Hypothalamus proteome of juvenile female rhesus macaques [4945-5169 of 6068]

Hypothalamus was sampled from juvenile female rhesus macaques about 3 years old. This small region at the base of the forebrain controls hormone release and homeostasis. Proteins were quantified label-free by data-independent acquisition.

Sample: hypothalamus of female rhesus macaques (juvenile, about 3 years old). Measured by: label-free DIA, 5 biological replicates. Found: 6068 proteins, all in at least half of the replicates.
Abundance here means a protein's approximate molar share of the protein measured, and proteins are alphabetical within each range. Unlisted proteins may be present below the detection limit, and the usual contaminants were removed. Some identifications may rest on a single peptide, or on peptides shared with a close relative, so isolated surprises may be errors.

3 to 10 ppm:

| Id | Name |
| --- | --- |
| A0A1D5Q295 |  |
| A0A1D5Q2U4 |  |
| A0A1D5Q3I6 |  |
| A0A1D5Q4S4 |  |
| A0A1D5Q8U8 |  |
| A0A1D5Q9A9 |  |
| A0A1D5QAP9 |  |
| A0A1D5QB90 |  |
| A0A1D5QGA7 |  |
| A0A1D5QJL0 |  |
| A0A1D5QK63 |  |
| A0A1D5QLD7 |  |
| A0A1D5QNK9 |  |
| A0A1D5QRF0 |  |
| A0A1D5QUE9 |  |
| A0A1D5QVV4 |  |
| A0A1D5QW00 |  |
| A0A1D5QY58 |  |
| A0A1D5R2D6 |  |
| A0A1D5R8K1 |  |
| A0A1D5R8P4 |  |
| A0A1D5RAY5 |  |
| A0A1D5RFZ9 |  |
| A0A1D5RJM5 |  |
| ABHD3 | Phospholipase ABHD3 |
| ABHD5 | 1-acylglycerol-3-phosphate O-acyltransferase ABHD5 |
| ADGRB3 | Adhesion G protein-coupled receptor B3 |
| AGO2 | Protein argonaute-2 |
| AGPS | Alkylglycerone-phosphate synthase |
| AIF1 | Allograft inflammatory factor 1 |
| AKAP6 | A-kinase anchor protein 6 |
| ALG5 | Dolichyl-phosphate beta-glucosyltransferase |
| ALPL | Alkaline phosphatase |
| ANKRD17 | Ankyrin repeat domain-containing protein 17 |
| ANKRD34A | Ankyrin repeat domain 34A |
| ANTXR1 | Anthrax toxin receptor 1 |
| AP5M1 | AP-5 complex subunit mu-1 |
| ASIC1 | Acid sensing ion channel subunit 1 |
| ASTN2 | Astrotactin-2 |
| ATG5 | Autophagy protein 5 |
| ATG9A | Autophagy-related protein 9 |
| BCAR1 | BCAR1 scaffold protein, Cas family member |
| BRCC3 | Lys-63-specific deubiquitinase |
| BRI3 | Membrane protein BRI3 |
| C17orf100 | Uncharacterized protein C17orf100 |
| C1QB | Complement C1q B chain |
| C2 | Complement C2 |
| C2orf64 | Cytochrome c oxidase assembly factor 5 |
| CABLES1 | Cdk5 and Abl enzyme substrate 1 |
| CBFB | Core-binding factor subunit beta |
| CCPG1 | Cell cycle progression 1 |
| CDC16 | Cell division cycle 16 |
| CGREF1 | Cell growth regulator with EF-hand domain 1 |
| CHCHD5 | Coiled-coil-helix-coiled-coil-helix domain containing 5 |
| CHURC1 | Protein farnesyltransferase subunit beta |
| CNTN3 | Contactin 3 |
| CUEDC1 | CUE domain containing 1 |
| DNAJB14 | DnaJ homolog subfamily B member 14 |
| DPP9 | dipeptidyl-peptidase IV |
| DPY19L1 | Dpy-19 like C-mannosyltransferase 1 |
| EGK_00833 | KN motif and ankyrin repeat domain-containing protein 4 |
| EGK_01630 | Transport and Golgi organization protein 1 homolog |
| EGK_03165 | Tetratricopeptide repeat protein 38 |
| EGK_03470 | Complex 1 LYR protein domain-containing protein |
| EGK_05482 | Protein phosphatase 1 regulatory subunit 14 |
| EGK_06136 | Diacylglycerol lipase-alpha |
| EGK_06290 | RRM domain-containing protein |
| EGK_06873 | Adrenal ferredoxin |
| EGK_07229 | Dopamine beta-hydroxylase |
| EGK_09114 | UBX domain-containing protein |
| EGK_10298 | Anoctamin |
| EGK_11120 | Paternally-expressed gene 3 protein |
| EGK_11687 | Elongator complex protein 6 |
| EGK_15039 | Dystonin |
| EGK_15316 | Solute carrier family 35 member D3 |
| EGK_15318 | mitogen-activated protein kinase kinase kinase |
| EGK_15853 | receptor protein-tyrosine kinase |
| EGK_16371 | OTU deubiquitinase with linear linkage specificity |
| EGK_16711 | Aminopeptidase |
| EGK_19744 | J domain-containing protein |
| EGK_19801 | RUN and FYVE domain-containing protein 2 |
| EGK_19911 | Retinol-binding protein 4 |
| EGK_20396 | Uncharacterized protein |
| ELFN1 | Extracellular leucine rich repeat and fibronectin type III domain containing 1 |
| ENPP2 | Autotaxin |
| ENPP4 | Bis(5'-adenosyl)-triphosphatase ENPP4 |
| ENTPD3 | Ectonucleoside triphosphate diphosphohydrolase 3 |
| EPN2 | Epsin-2 isoform a |
| F5A875 | High affinity immunoglobulin gamma Fc receptor I |
| F6QM55 |  |
| F6QUD5 |  |
| F6RCZ5 |  |
| F6SE63 |  |
| F6UGL5 |  |
| F6V8D4 |  |
| F6VB85 |  |
| F6ZGN9 |  |
| F6ZV06 |  |
| F7AHN7 |  |
| F7B2W8 |  |
| F7ESS2 |  |
| F7G3M3 |  |
| F7GS25 |  |
| F7GV12 |  |
| F7H0J5 |  |
| F7HP24 |  |
| F7HPK4 |  |
| FADS2 | Acyl-CoA 6-desaturase |
| FAM107B | Family with sequence similarity 107 member B |
| FAM120C | Family with sequence similarity 120 member C |
| FAM151B | Family with sequence similarity 151 member B |
| FASTKD2 | FAST kinase domains 2 |
| GBA2 | Non-lysosomal glucosylceramidase |
| GBF1 | Golgi-specific brefeldin A-resistance guanine nucleotide exchange factor 1 |
| GCC2 | GRIP and coiled-coil domain containing 2 |
| GDPD2 | Glycerophosphodiester phosphodiesterase domain containing 2 |
| GFM2 | Ribosome-releasing factor 2, mitochondrial |
| GLT1D1 | Glycosyltransferase 1 domain-containing protein 1 |
| GPRASP1 | G protein-coupled receptor associated sorting protein 1 |
| GRIN2D | Glutamate receptor |
| GRK6 | G protein-coupled receptor kinase |
| H9FWG1 |  |
| H9G224 |  |
| HEATR5B | HEAT repeat-containing protein 5B |
| HECW2 | HECT-type E3 ubiquitin transferase |
| HOOK1 | Hook microtubule tethering protein 1 |
| IMPDH1 | Inosine-5'-monophosphate dehydrogenase |
| INPP4B | phosphatidylinositol-3,4-bisphosphate 4-phosphatase |
| IPO4 | Importin 4 |
| ITGA3 | Integrin subunit alpha 3 |
| KBTBD3 | Kelch repeat and BTB domain containing 3 |
| KCND2 | A-type voltage-gated potassium channel KCND2 |
| KCTD8 | Potassium channel tetramerization domain containing 8 |
| KIAA1109 | Fragile site-associated protein |
| KLHL42 | Kelch-like protein 42 |
| LARP6 | La ribonucleoprotein 6, translational regulator |
| LMBRD1 | Lysosomal cobalamin transport escort protein LMBD1 |
| LOC720399 | 3-keto-steroid reductase/17-beta-hydroxysteroid dehydrogenase 7 |
| LRRFIP2 | Leucine-rich repeat flightless-interacting protein 2 |
| LTN1 | E3 ubiquitin-protein ligase listerin |
| LUC7L3 | Luc7-like protein |
| MAP4K2 | Mitogen-activated protein kinase kinase kinase kinase |
| MAPK8 | Stress-activated protein kinase JNK |
| MRPL49 | Large ribosomal subunit protein mL49 |
| MRPS31 | Small ribosomal subunit protein mS31 |
| MSANTD3 | Myb/SANT-like DNA-binding domain-containing protein 3 |
| MSMO1 | C-4 methylsterol oxidase isoform 1 |
| MTA2 | Metastasis associated 1 family member 2 |
| MTMR12 | Myotubularin-related protein 12 |
| MTO1 | 5-taurinomethyluridine-[tRNA] synthase subunit MTO1, mitochondrial |
| N4BP1 | NEDD4-binding protein 1 |
| NAA30 | N-alpha-acetyltransferase 30 |
| NANP | N-acylneuraminate-9-phosphatase |
| NAT10 | RNA cytidine acetyltransferase |
| NEK9 | Serine/threonine-protein kinase Nek9 |
| NEU1 | Sialidase-1 |
| NHSL2 | NHS like 2 |
| NME7 | NME/NM23 family member 7 |
| NMT2 | Glycylpeptide N-tetradecanoyltransferase |
| NUP210 | Nucleoporin 210 |
| OGFOD3 | 2-oxoglutarate and iron-dependent oxygenase domain-containing protein 3 |
| OGFRL1 | Opioid growth factor receptor like 1 |
| OPHN1 | Oligophrenin-1 |
| OSBPL10 | Oxysterol-binding protein |
| OSBPL9 | Oxysterol-binding protein |
| PAK4 | non-specific serine/threonine protein kinase |
| PANK2 | pantothenate kinase |
| PAOX | Peroxisomal N(1)-acetyl-spermine/spermidine oxidase |
| PDE8A | Phosphodiesterase |
| PIP5KL1 | Phosphatidylinositol 4-phosphate 5-kinase-like protein 1 |
| PJA2 | RING-type E3 ubiquitin transferase |
| PLCD3 | Phosphoinositide phospholipase C |
| PPP1R12B | Protein phosphatase 1 regulatory subunit |
| PPP1R13B | Protein phosphatase 1 regulatory subunit 13B |
| PRKAA2 | 5'-AMP-activated protein kinase catalytic subunit alpha-2 |
| PRKAG1 | 5'-AMP-activated protein kinase subunit gamma-1 |
| PRPF40A | Pre-mRNA-processing factor 40 homolog A |
| PTPRT | protein-tyrosine-phosphatase |
| RAB34 | Ras-related protein Rab-34 |
| RAE1 | Rae1 protein homolog |
| RANBP2 | E3 SUMO-protein ligase RanBP2 |
| RANBP3 | Ran-binding protein 3 |
| RBKS | Ribokinase |
| RGS19 | Regulator of G-protein signaling 19 |
| RIMS2 | Regulating synaptic membrane exocytosis 2 |
| SCIN | Scinderin |
| SCOC | Short coiled-coil protein |
| SCPEP1 | Carboxypeptidase |
| SETD3 | protein-histidine N-methyltransferase |
| SF3B5 | Splicing factor 3B subunit 5 |
| SLC25A51 | Mitochondrial carrier triple repeat protein 1 |
| SLIT1 | Slit homolog 1 protein |
| SMARCA5 | SWI/SNF related, matrix associated, actin dependent regulator of chromatin, subfamily a, member 5 |
| SPRED1 | Sprouty related EVH1 domain containing 1 |
| TARS3 | threonine--tRNA ligase |
| TATDN1 | Deoxyribonuclease TATDN1 |
| TBL1X | Transducin beta like 1 X-linked |
| TENM1 | Teneurin-1 |
| TERF2 | Telomeric repeat-binding factor 2 |
| TMED1 | Transmembrane p24 trafficking protein 1 |
| TMEM50B | Transmembrane protein 50B |
| TNFAIP8L3 | TNF alpha induced protein 8 like 3 |
| TRAM1 | Translocating chain-associated membrane protein |
| TRAPPC8 | Trafficking protein particle complex subunit 8 |
| TRAPPC9 | Trafficking protein particle complex subunit 9 |
| TRPM4 | Transient receptor potential cation channel subfamily M member 4 |
| TTC9B | Tetratricopeptide repeat protein 9B |
| TTPAL | Alpha-tocopherol transfer protein-like |
| TXNL4A | Thioredoxin-like protein |
| UBE2L6 | E2 ubiquitin-conjugating enzyme |
| UBE3C | Ubiquitin-protein ligase E3C |
| UBL7 | Ubiquitin-like protein 7 |
| UBP1 | Upstream-binding protein 1 |
| UEVLD | UEV and lactate/malate dehyrogenase domains |
| UFSP2 | Ufm1-specific protease 2 |
| ULK3 | Serine/threonine-protein kinase ULK3 |
| USP19 | Ubiquitin carboxyl-terminal hydrolase 19 |
| WDR6 | tRNA (34-2'-O)-methyltransferase regulator WDR6 |
| WDR81 | WD repeat-containing protein 81 isoform 1 |
| YIPF6 | Protein YIPF |
| YLPM1 | YLP motif-containing protein 1 |
| YPEL5 | Protein yippee-like |
| ZNF638 | Zinc finger protein 638 |
| ZW10 | Centromere/kinetochore protein zw10 homolog |
| ZZEF1 | Zinc finger ZZ-type and EF-hand domain containing 1 |